# recJ, Single-stranded-DNA-specific exonuclease RecJ in Pseudomonas aeruginosa

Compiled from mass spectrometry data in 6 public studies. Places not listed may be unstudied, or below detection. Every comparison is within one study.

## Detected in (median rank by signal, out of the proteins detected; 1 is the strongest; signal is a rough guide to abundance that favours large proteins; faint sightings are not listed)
* cultured cells (Pseudomonas aeruginosa with Pseudomonas phage phiKZ): #1100 of 3000 (2 studies, 910 to 1200)
* cultured cells (Pseudomonas aeruginosa with Pseudomonas phage WCHPA-P1): #1300 of 3400 (1 study)
* cultured cells: #1800 of 3300 (4 studies, 870 to 2200)

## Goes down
* Pseudomonas aeruginosa clinical isolate LESB58 grown in cation-adjusted Mueller-Hinton broth; hydrogen peroxide (2 h) vs untreated 2 h control: 1.7-fold (n=4)